## Polar metabolites in urine of healthy human adults (HILIC, negative ion mode)

Clean-catch urine from adults without known kidney disease, collected as controls in a study of kidney stone formers, was extracted with cold acetonitrile–methanol. Polar small molecules were separated by hydrophilic interaction chromatography and detected as negative ions, a mode that favours organic acids and sulfate or glucuronide conjugates.

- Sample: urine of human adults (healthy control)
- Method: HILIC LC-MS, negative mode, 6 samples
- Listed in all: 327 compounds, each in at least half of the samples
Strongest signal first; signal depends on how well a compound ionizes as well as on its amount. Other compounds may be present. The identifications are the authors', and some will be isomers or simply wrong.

| Name | Seen in |
| --- | --- |
| Hippuric acid | 6/6 |
| Vanillic acid sulfate | 6/6 |
| p-Cresol sulfate | 6/6 |
| Isocitric acid | 6/6 |
| Phosphoric acid | 6/6 |
| Indoxyl sulfate | 6/6 |
| Hydroquinone sulfate | 6/6 |
| Phenol sulfate | 6/6 |
| Phenylacetylglutamine | 6/6 |
| Isovalerylglycine | 6/6 |
| 3-Methylxanthine | 6/6 |
| Hypoxanthine | 6/6 |
| Creatinine | 6/6 |
| Citric acid | 6/6 |
| N-(2-Furoyl)glycine | 6/6 |
| 1,7-Dimethyluric acid | 6/6 |
| Arabinonic acid | 6/6 |
| Acesulfame | 5/6 |
| Guaiacol sulfate | 6/6 |
| Azelaic acid | 6/6 |
| 4-Acetamidobutyric acid | 6/6 |
| Hexahydrohippuric acid | 6/6 |
| 1-Methyluric acid | 6/6 |
| Xanthine | 6/6 |
| Gluconic acid | 6/6 |
| Sulfoacetic acid | 6/6 |
| 2,3-Dihydroxybenzoic acid | 6/6 |
| Glutamine | 6/6 |
| Histidine | 6/6 |
| Mannitol | 6/6 |
| Theophylline | 6/6 |
| Pimelic acid | 6/6 |
| 3-Methylhistidine | 6/6 |
| 5-Hydroxyindolin-2-one sulfate | 6/6 |
| 3-Hydroxyhippuric acid | 6/6 |
| Succinic acid | 6/6 |
| Phenaceturic acid | 6/6 |
| Hydroxyphenylacetylglycine | 6/6 |
| N-Cinnamoylglycine | 6/6 |
| 3-(3-Hydroxyphenyl)-3-hydroxypropanoic acid | 6/6 |
| Sebacic acid | 6/6 |
| 4-Pyridoxic acid | 6/6 |
| Pantothenic acid | 6/6 |
| p-Cresol glucuronide | 6/6 |
| 2,6-Dihydroxybenzoic acid | 6/6 |
| 4-Hydroxyhippuric acid | 6/6 |
| Ethylmalonic acid | 6/6 |
| N-Acetylcarnosine | 6/6 |
| Undecenedioic acid | 6/6 |
| Uric acid | 6/6 |
| 3-Hydroxyindolin-2-one sulfate | 6/6 |
| Allantoin | 6/6 |
| Arabitol | 6/6 |
| 2-Hydroxyphenylacetic acid | 6/6 |
| Catechol | 6/6 |
| 5-(3',4'-Dihydroxyphenyl)-gamma-valerolactone sulfate | 6/6 |
| 2-Hydroxyglutaric acid | 6/6 |
| Adipic acid | 6/6 |
| 1,3,7-Trimethyluric acid | 6/6 |
| Homogentisic acid | 6/6 |
| Propyl sulfate | 6/6 |
| 2-Hydroxyisobutyric acid | 6/6 |
| Maleic acid | 6/6 |
| Suberic acid | 6/6 |
| 2-Isopropylmalic acid | 6/6 |
| 4-Ethylphenol sulfate | 6/6 |
| Urocanic acid | 6/6 |
| Tiglylglycine | 6/6 |
| Taurine | 6/6 |
| N-Acetylvaline | 6/6 |
| Homovanillic acid sulfate | 6/6 |
| 2-Methylglutaric acid | 6/6 |
| Citraconic acid or 2-Methylmalic acid | 6/6 |
| Serine | 6/6 |
| Orotic acid | 6/6 |
| 2-Hydroxyhippuric acid | 6/6 |
| Kynurenic acid | 6/6 |
| N-Isobutyrylglycine | 6/6 |
| Fucitol | 6/6 |
| 2-Hydroxy-3-methylbutyric acid | 6/6 |
| 3-Hydroxy-3-methylglutaric acid | 6/6 |
| Isocitric acid lactone | 6/6 |
| Pseudouridine | 6/6 |
| Epiandrosterone sulfate | 6/6 |
| 4-Hydroxy-5-(3',4'-dihydroxyphenyl)valeric acid sulfate | 6/6 |
| Pyroglutamic acid | 6/6 |
| Ethyl sulfate | 6/6 |
| Dimethylarginine | 6/6 |
| Threonine | 6/6 |
| Threonic acid | 6/6 |
| Glucuronic acid | 6/6 |
| Indolylacryloylglycine | 6/6 |
| Uracil | 6/6 |
| 1,4-Cyclohexanedicarboxylic acid | 6/6 |
| N-Methylglutamic acid | 6/6 |
| Epiandrosterone glucuronide | 6/6 |
| 4-Hydroxy-6-methyl-2-pyrone | 6/6 |
| N-Acetylneuraminic acid | 6/6 |
| Guanidoacetic acid | 6/6 |
| Glycolic acid | 6/6 |
| 3-Hydroxyphenylacetic acid sulfate | 6/6 |
| N-Acetylsulfanilic acid | 5/6 |
| 3-Methylcrotonylglycine | 6/6 |
| Vanillylmandelic acid | 6/6 |
| 2,8-Quinolinediol sulfate | 5/6 |
| N2,N2-Dimethylguanosine | 6/6 |
| Blood group H disaccharide | 6/6 |
| Salicylic acid | 6/6 |
| 4-Hydroxy-5-(3-sulfooxyphenyl)pentanoic acid | 6/6 |
| Caffeic acid | 6/6 |
| Lactic acid | 6/6 |
| 2-Aminophenol acetate sulfate | 6/6 |
| Androsterone glucuronide | 6/6 |
| Guanidinosuccinic acid | 6/6 |
| 3-Hydroxybutyric acid | 6/6 |
| 3-Hydroxybenzoic acid sulfate | 6/6 |
| 4-Hydroxyphenyllactic acid | 6/6 |
| N-Acetylgalactosaminitol | 6/6 |
| N6-Acetyllysine | 6/6 |
| Ferulic acid | 6/6 |
| Anserine | 6/6 |
| N-Acetylcytidine | 6/6 |
| N-Acetylleucine | 6/6 |
| Traumatic acid | 6/6 |
| Uridine | 6/6 |
| 3-Acetylphenol sulfate | 6/6 |
| 3-Dehydroshikimic acid | 6/6 |
| Carnosine | 6/6 |
| 3-(3-Hydroxyphenyl)propionic acid | 6/6 |
| 3-Hydroxyanthranilic acid | 6/6 |
| Homocitrulline | 6/6 |
| Enterolactone glucuronide | 6/6 |
| Glucose | 6/6 |
| Mesalamine | 6/6 |
| 3-Oxo-1,8-octanedicarboxylic acid | 6/6 |
| 3-Hydroxypropanoic acid | 6/6 |
| Glutaric acid | 6/6 |
| Homovanillic acid | 6/6 |
| Gulonolactone | 6/6 |
| trans-Aconitic acid | 6/6 |
| 4-Allylpyrocatechol sulfate | 6/6 |
| Glu-Val | 6/6 |
| 2'-O-Methylguanosine | 6/6 |
| Arginine | 6/6 |
| 3-Hydroxybenzyl alcohol | 6/6 |
| DHEA sulfate | 6/6 |
| Acetaminophen sulfate | 6/6 |
| Psicose | 6/6 |
| N-Acetylphenylalanine | 6/6 |
| S-Sulfocysteine | 6/6 |
| 3,4-Dihydroxybenzoic acid | 6/6 |
| Glucaric acid | 6/6 |
| N-Acetyltryptophan | 6/6 |
| Pro-Hyp | 6/6 |
| N-alpha-Acetyllysine | 6/6 |
| Cystine | 6/6 |
| Fructose | 6/6 |
| 2-Hydroxyquinoline | 6/6 |
| N-Acetylglycine | 6/6 |
| Glycerol phosphate | 6/6 |
| 3-Methylcatechol | 6/6 |
| 3-Hydroxycinnamic acid sulfate | 6/6 |
| Catechol glucuronide | 6/6 |
| N-Acetylhistidine | 6/6 |
| Creatine | 6/6 |
| Phenylacetic acid | 6/6 |
| Citramalic acid | 6/6 |
| N-Acetylalanine | 6/6 |
| Dihydrohippuric acid | 6/6 |
| N-Formylanthranilic acid | 6/6 |
| Xanthurenic acid | 6/6 |
| Xanthosine | 6/6 |
| Desmethyltetrahydropiperine sulfate | 5/6 |
| N-Acetyltyrosine | 6/6 |
| Indole-3-lactic acid | 6/6 |
| Vanillic acid | 6/6 |
| KDN | 6/6 |
| N-Acetylmannosamine | 6/6 |
| Asp-Lys | 6/6 |
| 4-Hydroxymandelic acid | 6/6 |
| Ascorbic acid | 6/6 |
| Cystathionine | 6/6 |
| Phenylalanine | 6/6 |
| 2-Keto-gulonic acid | 6/6 |
| Sucrose | 6/6 |
| 3-Coumaric acid | 6/6 |
| Glyceraldehyde | 6/6 |
| N-Acetylglucosamine | 6/6 |
| 3'-Sialyllactose | 6/6 |
| N-Acetylgalactosamine 4-sulfate | 6/6 |
| Oxindole-3-acetic acid | 6/6 |
| 2-(2-Hydroxyethoxy)phenol | 6/6 |
| N2-Methylguanosine | 6/6 |
| 2-Hydroxy-3-methoxybenzaldehyde | 6/6 |
| 3-Phenyllactic acid | 6/6 |
| N-Acetylaspartylglutamic acid | 6/6 |
| Enterolactone sulfate | 6/6 |
| Valproic acid glucuronide | 6/6 |
| Suberylglycine | 6/6 |
| Inosine | 6/6 |
| Tryptophan | 6/6 |
| Hydroxycitric acid lactone | 6/6 |
| Asp-Ala | 6/6 |
| Erythronolactone | 6/6 |
| 3-Hydroxyphenylacetylglutamine | 6/6 |
| 5-(3',5'-Dihydroxyphenyl)-gamma-valerolactone sulfate | 6/6 |
| Prolylglycine | 6/6 |
| 5-(3',4',5'-Trihydroxyphenyl)-gamma-valerolactone sulfate | 6/6 |
| Asp-Ile | 6/6 |
| Asp-Pro | 6/6 |
| 7-Hydroxycoumarin sulfate | 6/6 |
| Vanillin | 6/6 |
| 2'-O-Methylcytidine | 6/6 |
| 3-Hydroxyoctanoic acid | 6/6 |
| Asp-Asp | 6/6 |
| 3-Hydroxybenzaldehyde | 6/6 |
| 3,4-Dihydroxybenzaldehyde | 6/6 |
| Guanine | 6/6 |
| Malonic acid | 6/6 |
| 5beta-Androst-1-en-17beta-ol-3-one glucuronide | 6/6 |
| N-Acetylhistamine | 6/6 |
| Sulforaphane N-acetylcysteine | 4/6 |
| Asp-Ser | 6/6 |
| Pterin | 6/6 |
| 2-Hydroxy-3-methoxybenzoic acid | 6/6 |
| Ethyl beta-glucuronide | 6/6 |
| Desmethyltetrahydropiperine glucuronide | 4/6 |
| Pyridoxal | 6/6 |
| 3-Hydroxyhippuric acid sulfate | 6/6 |
| Gentisic acid | 6/6 |
| Asp-His | 6/6 |
| Asp-Arg | 6/6 |
| Gly-Asp | 6/6 |
| 3-Methylhippuric acid | 6/6 |
| 4-Hydroxybenzoic acid | 6/6 |
| 5-(3',5'-Dihydroxyphenyl)-gamma-valerolactone glucuronide | 6/6 |
| Glu-Leu | 6/6 |
| Glu-Thr | 6/6 |
| Fluconazole | 6/6 |
| 5-Hydroxylysine | 6/6 |
| Aspartic acid | 6/6 |
| Asp-Glu | 6/6 |
| Aspartyl-threonine | 6/6 |
| Carbamoyl aspartic acid | 6/6 |
| 5-Hydroxyphenyl-gamma-valerolactone sulfate | 6/6 |
| Asp-Gln | 6/6 |
| 2'-O-Methyluridine | 6/6 |
| N-Acetylglutamine | 6/6 |
| Ala-Ala | 6/6 |
| Glycocholic acid | 6/6 |
| Asp-Val | 6/6 |
| Asp-Asn | 6/6 |
| 3-Hydroxyacetaminophen | 6/6 |
| Lysine | 6/6 |
| Aspartyl-Leucine | 6/6 |
| N-Acetylaspartic acid | 6/6 |
| 4-Methylcatechol glucuronide | 5/6 |
| Gly-Lys | 6/6 |
| Lactose | 6/6 |
| 3'-O-Methylinosine | 6/6 |
| 5-Hydroxyindoleacetic acid | 6/6 |
| Phloroglucinolcarboxylic acid | 6/6 |
| Saccharopine | 6/6 |
| Lactobionic acid | 6/6 |
| 3'-O-Methyluridine | 6/6 |
| 2-Hydroxycinnamic acid | 6/6 |
| 3,4-Dihydroxyphenylacetic acid | 6/6 |
| 3-Hydroxyindolin-2-one glucuronide | 6/6 |
| N-Acetylmethionine | 5/6 |
| Androstanediol glucuronide | 6/6 |
| Homoarginine | 6/6 |
| Asp-Gly-Asp | 6/6 |
| 3-(1-Pyrazolyl)-alanine | 6/6 |
| 6'-Sialyl-N-acetyllactosamine | 6/6 |
| Adenosine | 6/6 |
| N-Acetylglutamic acid | 6/6 |
| Taurolithocholic acid sulfate | 6/6 |
| Phenyl glucuronide | 6/6 |
| 2'-O-Methylinosine | 6/6 |
| Glycochenodeoxycholic acid | 6/6 |
| p-Anisic acid | 6/6 |
| Carboxyibuprofen | 5/6 |
| Pro-Ser | 6/6 |
| Acetaminophen | 6/6 |
| Pro-Gln | 6/6 |
| Riboflavin | 5/6 |
| 5-(3',4'-Dihydroxyphenyl)-gamma-valerolactone glucuronide | 6/6 |
| Phosphoethanolamine | 6/6 |
| Baicalin | 3/6 |
| Mucic acid | 6/6 |
| 2-Phosphoglyceric acid | 6/6 |
| 6'-Sialyllactose | 6/6 |
| Dihydrodaidzein | 6/6 |
| Glycyl-hydroxyproline | 6/6 |
| Quinolinic acid | 6/6 |
| Glu-Lys | 6/6 |
| 6-Sialylgalactose | 6/6 |
| Salicylic acid glucuronide | 5/6 |
| 3'-Sialyl-N-acetyllactosamine | 6/6 |
| Asp-Tyr | 6/6 |
| 3-O-Methylgallic acid | 6/6 |
| Glu-His | 6/6 |
| Blood group A trisaccharide | 4/6 |
| Phosphoenolpyruvic acid | 6/6 |
| 5-Hydroxy-3,4-dihydro-2(1H)-quinolinone | 6/6 |
| 4-Methylcatechol sulfate glucuronide | 6/6 |
| Lactitol | 6/6 |
| gamma-Glutamyltyrosine | 6/6 |
| Umbelliferone | 6/6 |
| cGMP | 6/6 |
| N-Monomethylarginine | 4/6 |
| Ursocholic acid | 6/6 |
| Tauro-alpha-muricholic acid | 6/6 |
| Chenodeoxycholic acid 24-acyl-glucuronide | 5/6 |
| Homocystine | 6/6 |
| Naringenin 4'-O-glucuronide | 6/6 |
| Cysteine-glutathione disulfide | 6/6 |
| S-Methyl-3-thioacetaminophen | 4/6 |
| Kynurenine | 5/6 |
| Trihydroxyisoflavone | 3/6 |
| 4-Acetamidophenyl glucuronide | 3/6 |
| Blood group B trisaccharide | 3/6 |
| Daidzein glucuronide | 4/6 |
| Ibuprofen glucuronide | 3/6 |
| 3-Cysteinylacetaminophen | 3/6 |
| Bergaptol | 3/6 |
| 3-Hydroxycinnamoylglycine sulfate | 3/6 |

Hippuric acid, p-cresol sulfate, indoxyl sulfate and phenol sulfate rank near the top; these are compounds made by gut bacteria from dietary aromatics and then conjugated by the host before excretion. Tricarboxylic acid intermediates such as citric and isocitric acid, methylxanthines and methyluric acids from caffeine breakdown, and glycine conjugates such as isovalerylglycine are also prominent. Ranks follow signal intensity and so partly reflect ionization efficiency, and isomers such as citric and isocitric acid are hard to tell apart by this method.